Macaca fascicularis EIF4B, Eukaryotic translation initiation factor 4B [A0A2K5W5L3]

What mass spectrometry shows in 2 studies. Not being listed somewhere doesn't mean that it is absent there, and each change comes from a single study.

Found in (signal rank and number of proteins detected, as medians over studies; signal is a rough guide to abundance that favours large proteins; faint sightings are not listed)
cerebral cortex  #1200 of 5300 (1 study)
liver  #1200 of 4300 (1 study)
spinal cord  #1800 of 5200 (1 study)